**pepF (Oligopeptidase PepF), Bacillus subtilis**

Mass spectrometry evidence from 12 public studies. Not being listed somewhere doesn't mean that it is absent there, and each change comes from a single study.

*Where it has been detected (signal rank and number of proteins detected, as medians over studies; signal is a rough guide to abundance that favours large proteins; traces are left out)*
spores | no. 48 of 1300 (1 study)
spores and germinating cells | no. 65 of 1500 (1 study)
pellicle biofilm | no. 170 of 2500 (1 study)
cultured cells | no. 300 of 1700 (7 studies, 26 to 480)

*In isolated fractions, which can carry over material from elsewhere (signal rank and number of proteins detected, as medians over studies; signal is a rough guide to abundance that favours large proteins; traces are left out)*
cultured cells, soluble fraction | no. 250 of 1700 (1 study)
cultured cells, cytosol | no. 200 of 930 (2 studies, 110 to 290)

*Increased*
Bacillus subtilis PY79 wild-type cells | 3% ethanol (60 min) vs untreated | 5.6× (n=3)
Bacillus subtilis PY79 cells with clean deletion of rsbRA-rsbS and all other stressosome components | 3% ethanol (60 min) vs untreated, in stressosome deletion strain | 5.7× (n=3)
Bacillus subtilis PY79 cells with stop codons in rsbRA and rsbS and deletion of other stressosome components | 3% ethanol (60 min) vs untreated, in rsbRA/rsbS stop-codon strain | 5.8× (n=3)
Bacillus subtilis cultures grown in LB medium at 37 °C | 30 min at 54 °C vs before heat shock, ymcA deletion | 1.8× (n=3)
Bacillus subtilis 168 cells grown in LB | transition phase vs late exponential phase, wild type | 1.7× (n=4)
pellicle biofilm of Bacillus subtilis NCIB 3610 | 20 h vs 8 h of biofilm growth | 2× (n=3)
pellicle biofilm of Bacillus subtilis NCIB 3610 | 32 h vs 8 h of biofilm growth | 1.6× (n=3)